Mus musculus Rho GTPase-activating protein 15 (Arhgap15)

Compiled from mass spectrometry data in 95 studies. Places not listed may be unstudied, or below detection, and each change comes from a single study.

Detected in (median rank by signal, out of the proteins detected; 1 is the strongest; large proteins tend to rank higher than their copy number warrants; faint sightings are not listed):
• naive CD8+ T cells — rank 990 of 4700 (2 studies, 820 to 1200)
• Hoxb8-derived neutrophils — rank 940 of 3900 (1 study)
• naive CD4+ T cells — rank 920 of 3500 (4 studies, 670 to 1200)
• CD4+ T cells — rank 1400 of 6600 (8 studies, middle half 1100 to 1700)
• spinal cord macrophages — rank 1600 of 8400 (1 study)
• bone marrow inflammatory monocytes — rank 1500 of 6700 (1 study)
• Hoxb8 progenitor cells — rank 1400 of 4800 (1 study)
• bone marrow neutrophils — rank 1300 of 4000 (3 studies, 1200 to 1500)
• AML cells — rank 1600 of 5600 (1 study)
• bone marrow monocytes — rank 1400 of 4100 (1 study)
• peritoneal exudate cells — rank 1700 of 4700 (1 study)
• spleen B cells — rank 1900 of 5900 (2 studies, 1800 to 2000)
• γδT17 cells — rank 1900 of 6100 (1 study)
• lymph node T cells — rank 2100 of 7000 (1 study)
• blood progenitor cells — rank 2300 of 8300 (1 study)
• lung neutrophils — rank 1700 of 4200 (1 study)
• T cells — rank 2100 of 6100 (3 studies, 1500 to 2900)
• T-cell blasts — rank 1700 of 4100 (1 study)
• Hoxb8-derived macrophages — rank 2000 of 5100 (2 studies, 1700 to 2200)
• hematopoietic progenitor cells — rank 2300 of 6600 (1 study)
• lineage-negative bone marrow cells — rank 1800 of 4000 (1 study)
• peritoneal mast cells — rank 1900 of 4700 (1 study)
• B cells — rank 2200 of 6000 (3 studies, 1900 to 2300)
• spleen — rank 2300 of 6300 (8 studies, middle half 2100 to 3300)
• leukemia stem cells — rank 2300 of 6100 (2 studies, 1200 to 3500)
• Th17 cells — rank 2400 of 6000 (1 study)
• BMA3.1A7 cells — rank 2300 of 5500 (1 study)
• bone marrow pro/pre-B cells — rank 2100 of 4200 (1 study)
• blood myeloid cells — rank 2500 of 6000 (1 study)
• thymus — rank 2900 of 7800 (3 studies, 1800 to 3100)
• cytotoxic T cells — rank 2700 of 6600 (5 studies, 2300 to 3100)
• bone marrow-derived macrophages — rank 2600 of 6300 (5 studies, 2000 to 3200)
• peritoneal macrophages — rank 2700 of 6800 (1 study)
• bone marrow — rank 3000 of 7600 (2 studies, 2800 to 3100)
• Th2 cells — rank 2900 of 7200 (2 studies, 1900 to 3900)
• activated B cells — rank 3100 of 7800 (2 studies, 2500 to 3700)
• blood basophils — rank 2100 of 3700 (1 study)
• immortalized bone marrow-derived macrophages — rank 2800 of 6300 (1 study)
• CD8+ T cells — rank 2900 of 6700 (11 studies, middle half 1600 to 3300)
• femur — rank 2800 of 6200 (1 study)
• natural killer cells — rank 2500 of 4600 (1 study)
• synovial fluid cells — rank 2000 of 3100 (1 study)
• forearm bone — rank 2900 of 6400 (1 study)
• pelvis — rank 2900 of 6100 (1 study)
• marginal zone B cells — rank 2900 of 4900 (1 study)
• splenic marginal zone B cells — rank 2900 of 4900 (1 study)
• splenic red pulp macrophages — rank 3400 of 6400 (1 study)
• lung tumor — rank 3200 of 5500 (1 study)
• MutuDC cells — rank 3400 of 6400 (1 study)
• microglia — rank 3900 of 8500 (2 studies, 3300 to 4600)
• immortalized macrophages — rank 3100 of 4900 (1 study)
• calvaria — rank 3000 of 4600 (1 study)
• RAW264.7 cells — rank 3500 of 6200 (1 study)
• activated CD4+ T cells — rank 3200 of 4800 (1 study)
• preosteoclasts — rank 3400 of 5600 (1 study)
• IMG microglial cells — rank 4900 of 7700 (2 studies)
• visceral adipose tissue — rank 5600 of 8700 (1 study)
• subcutaneous adipose tissue — rank 5800 of 8700 (1 study)

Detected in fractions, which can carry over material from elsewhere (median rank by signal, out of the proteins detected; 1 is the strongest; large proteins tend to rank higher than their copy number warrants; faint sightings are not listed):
• bone marrow, cytoplasm — rank 1200 of 7300 (1 study)

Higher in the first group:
• Myc knockout vs control, in splenic follicular B cells from mice, sorted and activated in culture with anti-IgM and IL-4 for 24 h: 1.5-fold (n=3)
• rapamycin vs no rapamycin, both with anti-IgM + anti-CD40 + IL-4, in primary B cells from mouse lymph nodes, activated in culture: 1.8-fold (n=3)
• quizartinib (24 h) vs untreated, in mouse Ba/F3 cells expressing FLT3-ITD with the insertion in the juxtamembrane domain: 1.5-fold (n=4)
• day 4 neutrophils vs day 0 progenitors, control cells, in neutrophils differentiated from mouse Hoxb8 cells for 4 days vs mouse Hoxb8 cell-derived progenitors, before differentiation: 1.8-fold (n=3)
• Pkp2 conditional knockout vs control, in right ventricle of mice: 1.7-fold (n=5)
• 4 weeks vs 1 week of age, in spleen of C57BL/6J mice: 2.8-fold (n=10)

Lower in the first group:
• LPS + IL-4 stimulation vs naive, in primary B cells from mouse lymph nodes, activated in culture: 2.5-fold (n=3)
• activated vs naive, in primary B cells from mouse lymph nodes: 3.1-fold (n=3)
• LPS and IL-4 (24 h) vs naive, in CD19+ B cells sorted from lymph nodes of adult C57BL/6 mice: 2.3-fold (n=3)
• anti-CD40 (40 h) vs naive, in B cells purified from lymph nodes of adult C57BL/6 mice: 1.7-fold (n=3)
• anti-CD40 + IL-4 (40 h) vs naive, in B cells purified from lymph nodes of adult C57BL/6 mice: 2.4-fold (n=3)
• anti-IgM (40 h) vs naive, in B cells purified from lymph nodes of adult C57BL/6 mice: 3.9-fold (n=3)
• anti-IgM + anti-CD40 (40 h) vs naive, in B cells purified from lymph nodes of adult C57BL/6 mice: 4.3-fold (n=3); this study has 2 more such comparisons
• Compound 27 Elovl1 inhibitor (5 days) vs vehicle, in cytoplasmic fraction of bone marrow cells from INR leukemic mice co-cultured with bone marrow endothelial cells: 1.6-fold (n=3)
• Compound 27 Elovl1 inhibitor (7 days) vs vehicle, in membrane fraction of bone marrow cells from INR leukemic mice co-cultured with bone marrow endothelial cells: 1.8-fold (n=3)
• CD3/CD28 activation for 24 h vs non-stimulated, empty vector, in primary CD4+ T cells from mice transduced with an empty vector: 2.1-fold (n=4)
• CD3/CD28 activation for 48 h vs non-stimulated, empty vector, in primary CD4+ T cells from mice transduced with an empty vector: 3-fold (n=4)
• CD3/CD28 stimulation for 48 h vs not stimulated, Foxk1 knockout, in CD8+ T cells from wild-type mice: 4.1-fold (n=4)
• LPS (24 h) vs untreated, in wild type cells, in immortalized adult-derived mouse microglial (IMG) cells: 2-fold (n=3)
• LPS (24 h) vs untreated, in Kdm5b knockout cells, in immortalized adult-derived mouse microglial (IMG) cells: 1.9-fold (n=3)
• IgE and IL-33 vs untreated, in cultured primary mouse mast cells: 2.1-fold (n=4)
• CpG vs mock, in MutuDC dendritic cell line from mouse: 2-fold (n=3)
• 24 h activation with anti-CD3/CD28 vs resting, young mice, in naive CD4+ T cells purified from spleens of mice: 4.7-fold (n=3)
• hypoxia vs normoxia, wild type, in murine T cells: 1.5-fold (n=4)

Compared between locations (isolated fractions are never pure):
• TIS vs parental cell lysate, in Mus musculus T-cell blasts: 2.3-fold higher (n=3)
• TIS vs parental cell lysate, in Mus musculus T-cell blasts: 7-fold higher (n=3)
• CD8+ vs CD4+ T-cell blast lysate, in Mus musculus T-cell blasts: 3.1-fold lower (n=3)

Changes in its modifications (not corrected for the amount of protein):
• S72 phosphorylation (Q811M1): JAK2 V617F vs wild-type JAK2, both untreated, in mouse Ba/F3 pro-B cells expressing JAK2: 4.3-fold lower (n=4)
• S72 phosphorylation (Q811M1): quizartinib (24 h) vs untreated, in mouse Ba/F3 cells expressing FLT3-ITD with the insertion in the juxtamembrane domain: 2.8-fold higher (n=4)